== RHTO_00237 (Syntaxin 1B/2/3), Rhodotorula toruloides ==

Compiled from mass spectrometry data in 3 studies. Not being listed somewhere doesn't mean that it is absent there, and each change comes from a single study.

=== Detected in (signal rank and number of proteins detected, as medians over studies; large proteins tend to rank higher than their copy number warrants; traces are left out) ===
cultured cells [no. 600 of 2800 (3 studies, 520 to 620)]

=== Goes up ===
168 h late stationary phase vs 48 h exponential phase [Rhodotorula toruloides cells grown on xylose in batch bioreactors]: 1.5× (n=3)
xylose vs glucose as carbon source, exponential phase [Rhodotorula toruloides CCT 7815 cells grown in batch bioreactors in chemically defined mineral medium]: 3.7× (n=2)